# Staphylococcus aureus Organic hydroperoxide resistance protein-like (SAOUHSC_00831)

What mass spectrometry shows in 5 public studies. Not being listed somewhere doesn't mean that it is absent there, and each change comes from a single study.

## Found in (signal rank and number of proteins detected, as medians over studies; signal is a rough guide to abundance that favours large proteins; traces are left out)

• cultured cells | #720 of 1300 (3 studies, 170 to 920)

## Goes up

• stationary phase vs exponential phase — Staphylococcus aureus NCTC8325 cultures in Mueller-Hinton broth — 2.4x (n=4)

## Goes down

• monensin-resistant mutant 2 vs susceptible parent strain — Staphylococcus aureus USA300 JE2 strains grown in Mueller-Hinton broth — 6.4x (n=2)
• monensin-resistant mutant 4 vs susceptible parent strain — Staphylococcus aureus USA300 JE2 strains grown in Mueller-Hinton broth — 7.5x (n=2)